NCBP1 (Nuclear cap binding protein subunit 1), Chlorocebus sabaeus

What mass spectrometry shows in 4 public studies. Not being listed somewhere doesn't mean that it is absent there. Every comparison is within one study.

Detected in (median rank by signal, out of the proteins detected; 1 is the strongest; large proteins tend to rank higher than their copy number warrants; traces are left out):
• Vero E6 cells (Chlorocebus sabaeus with Severe acute respiratory syndrome coronavirus 2) — rank 1400 of 4300 (2 studies, 1100 to 1600)
• COS-7 cells — rank 1900 of 7900 (1 study)
• Vero E6 cells — rank 2100 of 5100 (2 studies, 650 to 3600)

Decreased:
• SARS-CoV-2 infection (24 h) vs mock [Vero E6 African green monkey kidney cells]: 1.6x (n=3)